# Mus musculus Strap, Serine-threonine kinase receptor-associated protein (entries 1 to 238 of 477)

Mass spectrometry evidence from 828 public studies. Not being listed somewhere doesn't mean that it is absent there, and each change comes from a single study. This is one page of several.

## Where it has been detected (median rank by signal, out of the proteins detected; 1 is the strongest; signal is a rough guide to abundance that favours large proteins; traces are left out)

- B16-F10 cells [rank 290 of 7400 (1 study)]
- pancreatic cancer organoids [rank 240 of 5100 (1 study)]
- spermatocytes [rank 300 of 7000 (1 study)]
- somites [rank 330 of 7500 (1 study)]
- anterior presomitic mesoderm [rank 360 of 7500 (1 study)]
- muscle satellite cells [rank 230 of 2700 (1 study)]
- spinal cord neural stem cells [rank 330 of 5400 (1 study)]
- posterior presomitic mesoderm [rank 400 of 7400 (1 study)]
- blood progenitor cells [rank 420 of 8300 (1 study)]
- retinal progenitor cells [rank 340 of 4700 (1 study)]
- head [rank 380 of 5800 (1 study)]
- E0771 cells [rank 390 of 6000 (1 study)]
- B16 cells [rank 380 of 5600 (1 study)]
- neocortex [rank 380 of 5100 (1 study)]
- round spermatids [rank 410 of 6100 (2 studies, 400 to 420)]
- Pfa1 cells [rank 340 of 4100 (1 study)]
- primary neurons [rank 520 of 9200 (1 study)]
- cortical projection neurons [rank 210 of 1400 (1 study)]
- spermatogonia [rank 430 of 5900 (2 studies)]
- MPC3 cells [rank 290 of 2500 (1 study)]
- N9 microglia [rank 460 of 6300 (1 study)]
- NIH-3T3 cells [rank 380 of 4300 (9 studies, middle half 340 to 650)]
- neuroblastoma tumor [rank 540 of 8200 (2 studies)]
- cultured hippocampal neurons [rank 420 of 4400 (1 study)]
- ML-1 cells [rank 530 of 7000 (1 study)]
- Ba/F3 cells [rank 450 of 4900 (3 studies, 280 to 460)]
- cortical neurons (Mus musculus with West Nile virus) [rank 440 of 4800 (1 study)]
- LM3 cells [rank 490 of 5800 (1 study)]
- pericytes [rank 460 of 5000 (1 study)]
- MutuDC cells [rank 520 of 6400 (1 study)]
- diaphragm [rank 520 of 6100 (1 study)]
- IMG microglial cells [rank 600 of 7700 (2 studies, 460 to 730)]
- RAW264.7 cells (Mus musculus with Streptococcus suis) [rank 360 of 2800 (1 study)]
- pre-B cells [rank 370 of 3000 (2 studies, 340 to 400)]
- iKras PDAC cells [rank 490 of 5100 (1 study)]
- skin fibroblasts [rank 500 of 5400 (1 study)]
- peripheral nerve [rank 370 of 2900 (1 study)]
- lymph node T cells [rank 570 of 7000 (1 study)]
- small cell lung cancer cells [rank 530 of 5700 (1 study)]
- immortalized macrophages [rank 420 of 3400 (2 studies, 37 to 800)]
- mini-oocytes [rank 560 of 6000 (1 study)]
- spinal cord stem cell cultures [rank 510 of 4900 (1 study)]
- cytotoxic T cells [rank 590 of 6600 (5 studies, 480 to 700)]
- tenocytes [rank 590 of 6200 (1 study)]
- BV-2 cells [rank 590 of 6000 (5 studies, 250 to 860)]
- spinal cord macrophages [rank 700 of 8400 (1 study)]
- liver sinusoidal endothelial cells [rank 620 of 6500 (1 study)]
- gastruloids [rank 550 of 5000 (1 study)]
- KPK cells [rank 470 of 3700 (1 study)]
- C2C12 myoblasts [rank 320 of 1700 (1 study)]
- T-cell blasts [rank 500 of 4100 (1 study)]
- LLC cells [rank 580 of 5500 (1 study)]
- CLU177 cells [rank 500 of 4100 (1 study)]
- activated splenocytes [rank 560 of 5000 (1 study)]
- pluripotent stem cells [rank 660 of 7000 (1 study)]
- NCU10K cells [rank 480 of 3600 (1 study)]
- Hepa 1-6 cells [rank 630 of 6100 (2 studies, 450 to 810)]
- NSC-34 cells [rank 640 of 6300 (1 study)]
- Hoxb8-FL cells [rank 420 of 2600 (1 study)]
- preCFU-E bone marrow progenitors [rank 550 of 4400 (1 study)]
- AML cells [rank 620 of 5600 (1 study)]
- embryonic stem cells [rank 580 of 4900 (26 studies, middle half 430 to 900)]
- CT26 cells [rank 380 of 2100 (1 study)]
- corpus callosum [rank 600 of 5100 (2 studies, 370 to 830)]
- lung adenocarcinoma cells [rank 630 of 5500 (1 study)]
- AML12 cells [rank 540 of 4100 (3 studies, 420 to 920)]
- bone marrow pro/pre-B cells [rank 550 of 4200 (1 study)]
- Th2 cells [rank 730 of 7200 (2 studies, 560 to 900)]
- lens [rank 480 of 3100 (2 studies, 440 to 520)]
- tail tendon [rank 430 of 2300 (1 study)]
- oocytes and preimplantation embryos [rank 460 of 2600 (1 study)]
- lung fibroblasts [rank 760 of 7100 (1 study)]
- pancreatic epithelial cells [rank 660 of 5400 (1 study)]
- colon (Mus musculus with Citrobacter rodentium) [rank 620 of 4700 (1 study)]
- hepatoma cells [rank 850 of 8600 (1 study)]
- KP-1 cells [rank 550 of 3600 (1 study)]
- CD8+ T cells [rank 740 of 6500 (15 studies, middle half 510 to 930)]
- lung tumor-derived cells [rank 390 of 1800 (1 study)]
- Hoxb8 progenitor cells [rank 640 of 4800 (1 study)]
- activated B cells [rank 820 of 7800 (2 studies, 630 to 1000)]
- C2C12 cells [rank 730 of 6100 (2 studies, 530 to 940)]
- kidney medullary cells [rank 620 of 4200 (1 study)]
- embryonic cerebral cortex [rank 750 of 6200 (2 studies, 640 to 860)]
- preosteoclasts [rank 710 of 5600 (1 study)]
- hematopoietic progenitor cells [rank 780 of 6600 (1 study)]
- full-grown oocytes [rank 550 of 3200 (2 studies, 510 to 590)]
- podocytes [rank 720 of 5500 (2 studies, 510 to 930)]
- bone marrow inflammatory monocytes [rank 800 of 6700 (1 study)]
- preMegE bone marrow progenitors [rank 650 of 4200 (1 study)]
- immortalized bone marrow-derived macrophages [rank 660 of 4400 (5 studies, 370 to 900)]
- embryonic fibroblasts [rank 700 of 4800 (26 studies, middle half 570 to 850)]
- cortico-hippocampal neurons [rank 620 of 3800 (1 study)]
- muscle [rank 590 of 3500 (2 studies, 510 to 680)]
- cortical astrocytes [rank 630 of 3900 (2 studies, 600 to 660)]
- neural progenitor cells [rank 500 of 2400 (3 studies, 390 to 750)]
- cancer-associated fibroblasts [rank 760 of 5500 (1 study)]
- leukemia stem cells [rank 800 of 6100 (2 studies, 520 to 1100)]
- prefrontal cortex [rank 780 of 5600 (4 studies, 560 to 1300)]
- reprogrammed hepatocytes [rank 650 of 3800 (1 study)]
- dorsal root ganglion [rank 930 of 7900 (3 studies, 360 to 950)]
- hippocampal neurons [rank 900 of 7300 (2 studies, 850 to 950)]
- Hoxb8-derived macrophages [rank 760 of 5100 (2 studies, 700 to 810)]
- blastocyst [rank 680 of 4200 (5 studies, 450 to 810)]
- spleen T cells [rank 610 of 3300 (1 study)]
- rectus femoris muscle [rank 550 of 2700 (1 study)]
- cultured microglia [rank 900 of 7000 (1 study)]
- natural killer cells [rank 730 of 4600 (2 studies, 710 to 750)]
- neural stem cells [rank 640 of 3600 (4 studies, 300 to 720)]
- ventral tegmental area [rank 620 of 3200 (1 study)]
- fibroblasts [rank 870 of 6400 (2 studies, 640 to 1100)]
- activated T cells [rank 520 of 2300 (1 study)]
- TtT/GF cells [rank 480 of 2000 (1 study)]
- CGR8 cells [rank 850 of 6000 (1 study)]
- primary myoblasts [rank 790 of 5000 (2 studies, 720 to 860)]
- cortical neurons [rank 790 of 4900 (9 studies, middle half 610 to 1100)]
- C2C12 myotubes [rank 690 of 3800 (3 studies, 570 to 810)]
- cardiac outflow tract [rank 890 of 6200 (1 study)]
- bone marrow-derived dendritic cells (Mus musculus with Murine coronavirus) [rank 580 of 2600 (1 study)]
- cortical cultures (Mus musculus with Human alphaherpesvirus 1) [rank 730 of 4100 (1 study)]
- forebrain excitatory neurons [rank 780 of 4700 (1 study)]
- germinal vesicle oocytes [rank 700 of 3800 (2 studies, 680 to 730)]
- forebrain [rank 1000 of 7600 (1 study)]
- RIL-175 cells [rank 500 of 1900 (1 study)]
- 3T3-L1 adipocytes [rank 630 of 3000 (1 study)]
- glomeruli [rank 1100 of 9700 (1 study)]
- alveolar type 2 cells [rank 710 of 3700 (1 study)]
- γδT17 cells [rank 900 of 6100 (1 study)]
- paw skin [rank 970 of 6900 (2 studies, 940 to 990)]
- RAW264.7 cells [rank 820 of 4900 (5 studies, 490 to 920)]
- bone marrow-derived dendritic cells [rank 630 of 2900 (2 studies, 480 to 780)]
- ovary [rank 980 of 6900 (2 studies, 920 to 1000)]
- MH22a cells [rank 940 of 6300 (1 study)]
- BMA3.1A7 cells [rank 880 of 5500 (1 study)]
- calvarial osteoblasts [rank 830 of 4800 (1 study)]
- cortical cultures [rank 780 of 4200 (1 study)]
- sciatic nerve [rank 880 of 5500 (6 studies, 420 to 1200)]
- peritoneal macrophages [rank 980 of 6800 (1 study)]
- T cells [rank 850 of 5100 (4 studies, 610 to 1100)]
- J774A.1 cells [rank 920 of 5900 (1 study)]
- renal proximal tubule cells [rank 540 of 2000 (1 study)]
- intestinal organoids [rank 820 of 4600 (3 studies, 700 to 1300)]
- Neuro-2a cells [rank 1000 of 6900 (3 studies, 1000 to 1400)]
- mIMCD-3 cells [rank 870 of 5100 (2 studies, 630 to 1100)]
- nucleus pulposus [rank 800 of 4300 (1 study)]
- orthotopic ovarian tumor [rank 380 of 930 (1 study)]
- lung tumor [rank 870 of 5000 (2 studies, 790 to 960)]
- MIN6 cells [rank 930 of 5600 (2 studies, 750 to 1100)]
- colon epithelial cells [rank 950 of 5800 (4 studies, 450 to 1500)]
- bEnd.3 cells [rank 910 of 5300 (2 studies, 650 to 1200)]
- frontal cortex [rank 820 of 4200 (3 studies, 710 to 840)]
- MEF cells [rank 900 of 5100 (1 study)]
- spleen B cells [rank 970 of 5900 (2 studies, 880 to 1100)]
- testis [rank 940 of 5500 (8 studies, middle half 660 to 1000)]
- spleen [rank 1000 of 6300 (12 studies, middle half 740 to 1300)]
- inhibitory forebrain neurons [rank 780 of 3800 (1 study)]
- mixed forebrain culture [rank 730 of 3300 (1 study)]
- lineage-negative bone marrow cells [rank 820 of 4000 (1 study)]
- CD4+ T cells [rank 1000 of 6100 (9 studies, middle half 770 to 1200)]
- suprachiasmatic nucleus [rank 510 of 1500 (1 study)]
- morula [rank 660 of 2400 (4 studies, 500 to 700)]
- embryo [rank 980 of 5400 (2 studies, 420 to 1500)]
- cerebral cortex [rank 900 of 4500 (15 studies, middle half 780 to 1100)]
- submandibular gland [rank 840 of 3900 (1 study)]
- midbrain [rank 970 of 5100 (1 study)]
- epididymal white adipose tissue [rank 940 of 4800 (5 studies, 340 to 1900)]
- cardiac endothelial cells [rank 630 of 2100 (1 study)]
- granulosa cells [rank 790 of 3200 (1 study)]
- B cells [rank 1100 of 6000 (3 studies, 1100 to 1500)]
- large intestine [rank 1200 of 7300 (1 study)]
- sublingual gland [rank 870 of 3900 (1 study)]
- pancreatic islets [rank 1100 of 5900 (5 studies, 850 to 1200)]
- striatum [rank 1000 of 5100 (9 studies, middle half 820 to 1200)]
- muscle stem cells [rank 1100 of 5900 (2 studies, 610 to 1500)]
- extensor digitorum longus muscle [rank 830 of 3400 (2 studies, 700 to 950)]
- osteoclasts [rank 830 of 3400 (1 study)]
- ileum [rank 880 of 3800 (2 studies, 480 to 1300)]
- pancreas [rank 1000 of 4800 (4 studies, 580 to 1600)]
- brain [rank 980 of 4700 (44 studies, middle half 820 to 1300)]
- colon epithelium (Mus musculus with Citrobacter rodentium) [rank 1100 of 6300 (1 study)]
- MII oocytes [rank 1000 of 5200 (3 studies, 600 to 1200)]
- pancreatic cancer cells [rank 1200 of 7100 (1 study)]
- bone marrow monocytes [rank 930 of 4100 (1 study)]
- hippocampal CA pyramidal cell layer [rank 900 of 3800 (1 study)]
- bone marrow [rank 980 of 4400 (4 studies, 660 to 1100)]
- jejunum [rank 1100 of 5400 (3 studies, 460 to 1200)]
- cortical thymic epithelial cells [rank 800 of 2900 (1 study)]
- small intestine [rank 1200 of 6000 (2 studies, 1000 to 1300)]
- marginal zone B cells [rank 1100 of 4900 (1 study)]
- splenic marginal zone B cells [rank 1100 of 4900 (1 study)]
- 1-cell embryo [rank 680 of 2000 (2 studies, 500 to 850)]
- hippocampus [rank 960 of 4100 (46 studies, middle half 780 to 1100)]
- neural retina [rank 1200 of 6200 (2 studies, 990 to 1400)]
- skeletal muscle [rank 870 of 3300 (15 studies, middle half 700 to 1100)]
- mesangial cells [rank 900 of 3500 (1 study)]
- kidney glomerulus [rank 1400 of 8800 (1 study)]
- forearm bone [rank 1200 of 6400 (1 study)]
- cardiomyocytes [rank 960 of 3900 (2 studies, 680 to 1200)]
- bone marrow neutrophils [rank 980 of 4000 (3 studies, 870 to 1100)]
- peritoneal exudate cells [rank 1100 of 4700 (1 study)]
- femur [rank 1200 of 6200 (1 study)]
- cerebellum [rank 1000 of 4500 (10 studies, middle half 840 to 1200)]
- macrophages [rank 1200 of 5500 (2 studies, 980 to 1300)]
- astrocytes [rank 1300 of 6800 (2 studies, 1000 to 1600)]
- brainstem [rank 1100 of 5000 (2 studies, 860 to 1400)]
- peritoneal mast cells [rank 1100 of 4700 (1 study)]
- late 2-cell embryo [rank 1100 of 5200 (2 studies, 1100 to 1200)]
- Y1 cells [rank 920 of 3400 (1 study)]
- hematopoietic stem cells [rank 1100 of 5100 (2 studies, 410 to 1800)]
- cortex [rank 800 of 2500 (5 studies, 63 to 1300)]
- thymus [rank 1400 of 7800 (3 studies, 370 to 1500)]
- late 1-cell embryo [rank 1200 of 5200 (2 studies, 1100 to 1200)]
- lens fiber cells [rank 770 of 2300 (1 study)]
- thalamus [rank 1200 of 5200 (2 studies, 980 to 1300)]
- gonadal adipose tissue [rank 1300 of 6400 (1 study)]
- bone marrow-derived macrophages [rank 980 of 3600 (13 studies, middle half 810 to 1000)]
- lung neutrophils [rank 1000 of 4000 (2 studies, 890 to 1200)]
- LSK hematopoietic stem and progenitor cells [rank 640 of 1500 (1 study)]
- embryo head [rank 1400 of 7400 (1 study)]
- kidney [rank 1200 of 5100 (25 studies, middle half 960 to 1500)]
- Paneth cells (Mus musculus with Salmonella enterica) [rank 1100 of 4600 (1 study)]
- pelvis [rank 1300 of 6100 (1 study)]
- alveolar macrophages [rank 1100 of 4000 (1 study)]
- gastrocnemius muscle [rank 980 of 3400 (5 studies, 780 to 1100)]
- Paneth cells [rank 1100 of 4600 (1 study)]
- hippocampal slice culture [rank 710 of 1800 (1 study)]
- 2-cell embryo [rank 730 of 1800 (2 studies, 590 to 880)]
- 8-cell embryo [rank 740 of 1900 (4 studies, 440 to 860)]
- liver [rank 1200 of 4800 (90 studies, middle half 990 to 1500)]
- hypothalamus [rank 1100 of 3900 (9 studies, middle half 940 to 1100)]
- microglia [rank 1300 of 5600 (10 studies, middle half 990 to 1600)]
- splenic red pulp macrophages [rank 1400 of 6400 (1 study)]
- saliva [rank 900 of 2700 (1 study)]
- lung [rank 1300 of 5400 (20 studies, middle half 870 to 1600)]
- back skin [rank 1000 of 3600 (1 study)]
- calvaria [rank 1200 of 4600 (1 study)]
- stomach [rank 1500 of 7700 (3 studies, 1300 to 2200)]
- GT1-7 cells [rank 1100 of 3700 (1 study)]
- subcutaneous adipose tissue [rank 1400 of 6200 (2 studies, 1300 to 1500)]